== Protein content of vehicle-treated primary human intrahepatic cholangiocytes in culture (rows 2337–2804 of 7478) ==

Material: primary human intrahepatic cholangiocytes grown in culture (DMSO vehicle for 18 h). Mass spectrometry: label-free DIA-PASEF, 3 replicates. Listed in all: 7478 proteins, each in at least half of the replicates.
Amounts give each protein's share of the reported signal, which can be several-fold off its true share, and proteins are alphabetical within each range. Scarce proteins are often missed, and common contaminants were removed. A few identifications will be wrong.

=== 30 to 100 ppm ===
AAAS; AAMP; AASDHPPT; ABCC1; ABCF3; ABHD14B; ABLIM3; ABRAXAS2; ACAD9.
ACTR10; ADAM10; ADAM9; ADARB1; ADPRS; AFG2A; AGA; AK6; ANTXR2.
AP3M1; APIP; APPL1; ARFIP1; ARHGAP5; ARHGEF40; ARIH1; ARL2; ATG4B.
ATL2; ATP2B1; ATP6V0A1; ATP6V1F; ATP6V1H; ATR; AVL9; AXL; B3GAT3.
BABAM2; BCAM; BCKDK; BDH2; BIN1; BIN3; BLVRB; BNIP1; BRIX1.
BRK1; BROX; C1GALT1; C1orf122; CALB1; CANT1; CARD16; CARS2; CCDC6.
CCS; CD276; CD47; CDC27; CDC34; CDC42BPB; CDC42EP1; CDIPT; CDKAL1.
CHID1; CHLSN; CHMP1A; CHMP2A; CHMP4A; CHMP5; CHPF; CIAO1; CLASP1.
CLASP2; CLCC1; CLN5; CLPP; CMBL; CMC1; CNOT1; CNOT3; COA6.
COG2; COG4; COG5; COG7; COMMD1; COMMD5; COMMD8; COX20; CPNE7.
CPSF1; CSNK2A2; CTNNBL1; CTPS2; CUL1; CUL2; CUL3; CXADR; DCBLD2.
DCK; DDX54; DEGS1; DERA; DIABLO; DMAC1; DNAJB6; DNAJC13; DNAJC9.
DPP9; ECH1; ECSIT; EDC3; EFL1; EIF2B4; EIF4A2; EIF4E2; EIF4EBP1.
ELMO2; ELP3; EMC6; EMC7; ENSA; EPG5; EPS8; ERC1; ERMP1.
ERRFI1; EXOC4; EXOC7; EXOSC6; EXOSC8; FADS1; FAF1; FAF2; FAM177A1.
FBN2; FBXO7; FKBP7; FKBP8; FMNL2; FN3KRP; FOCAD; FRYL; FUBP3.
FUCA1; FXR2; GALE; GEMIN4; GEMIN5; GGCX; GID8; GJA1; GLIPR2.
GLT8D1; GMPPA; GMPR2; GNAQ; GNB4; GNE; GNL1; GOLGA2; GOLGA5.
GRAMD1A; GRWD1; GSKIP; GTF2F2; GTPBP1; GYG1; HACL1; HADH; HAGH.
HCCS; HEG1; HERC2; HIKESHI; HMGA2; HNRNPLL; HPS5; HSPA14; HYCC1.
HYI; IFIT1; IGBP1; IK; IL18; IMP3; ISOC2; KCTD12; KGD4.
KIAA0930; KIF1B; KIF2A; KIRREL1; KPNA1; KSR1; LAMA4; LAMTOR2; LAMTOR5.
LARP1B; LARP4B; LDAH; LEMD2; LIN7C; LMF2; LPCAT3; LRCH1; LRRC8A.
LSM2; LSM8; LTN1; LTV1; LUC7L; LUC7L3; LYAR; LZTFL1; M6PR.
MAP2K2; MAP2K3; MAP2K4; MAPK9; MAPKAPK2; MAPRE2; MAVS; MCU; MDN1.
MEMO1; MGAT2; MIA2; MKRN2; MMS19; MON2; MOV10; MPDZ; MPG.
MPI; MRI1; MRPL16; MRPL17; MRPL21; MRPL3; MRPL39; MRPL44; MRPL47.
MRPL50; MRPL53; MRPS25; MRPS30; MRPS31; MRRF; MTCH1; MTPAP; MVB12A.
MVK; MYO9B; NAPB; NAV1; NBAS; NCS1; NDUFA7; NDUFB11; NDUFB5.
NDUFC2; NDUFS6; NEDD4; NELFE; NFKB1; NME7; NOC3L; NOL10; NQO2.
NT5C2; NT5C3A; NTPCR; NUDCD2; NUDCD3; NUDT3; NUMA1; NUMB; NUP160.
NUP188; NUP43; NUP50; NUP85; OSBPL3; OSMR; OTUD6B; OVCA2; OXA1L.
PALS2; PAPOLA; PAWR; PCCB; PCYOX1; PDCD11; PEF1; PET100; PEX14.
PHLDB1; PHLDB2; PI4K2A; PI4KB; PIEZO1; PIK3C2A; PIN1; PLCG1; PLPBP.
PNN; PNPLA6; POLR1A; POLR2A; POLR2B; POLR2H; POMP; POU2AF3; PPIG.
PPIL3; PPM1B; PRKCA; PRPF4; PSIP1; PSMB10; PSMG2; PTGS2; PTPN12.
PUM1; PUM3; RAB13; RAB21; RABAC1; RABGGTB; RABL6; RAD23A; RAE1.
RAPH1; RARRES1; RASA1; RAVER1; RBM10; RBM26; RBM28; RECQL; RFC2.
RFC5; RFT1; RHOT2; RND3; RNF126; RNF25; RNF40; ROR1; RPA2.
RPAP3; RPRD1B; RRP15; RRP9; RTN1; RTN3; SART3; SCAMP1; SCPEP1.
SETD3; SETD7; SF3B4; SH2D4A; SLC25A6; SLC2A1; SLC33A1; SMAP; SMARCA5.
SMARCE1; SMC1A; SMC2; SNAP91; SNF8; SNRPD2; SNRPF; SNW1; SORD.
SPCS2; SRPK2; SRSF10; STAMBP; STIM1; STIM2; STRN; STRN3; STX5.
STX8; STXBP2; SYMPK; SYTL4; TACC1; TAP2; TARS2; TAX1BP3; TBC1D23.
TBC1D2B; TBCC; TBCE; TCERG1; TGOLN2; THBS2; THOC1; THOC3; THY1.
TIMM23; TMEM192; TMEM205; TMEM263; TNPO3; TOR1AIP2; TOR1B; TOR4A; TRAM1.
TRAPPC4; TRIM11; TRIP11; TRIP4; TRIP6; TRNT1; TTYH3; TXNIP; TYMP.
UBA5; UBAP2; UBE2A; UBE2O; UBE2R2; UBE2Z; UBE3C; UBL7; UBLCP1.
UBXN7; UCK2; UGGT2; UNC13B; UQCRQ; URB1; URM1; USP15; USP24.
USP7; USP8; UTP15; UTP3; UTP4; VAC14; VMP1; VPS29; VPS36.
VPS4A; VWA8; WASHC2A; WBP2; WDR3; WDR5; YAP1; YARS2; YIPF3.
YIPF5; YRDC; YTHDF1; YTHDF2; ZFYVE1; ZMPSTE24; ZNF207; ZNF638; ZW10.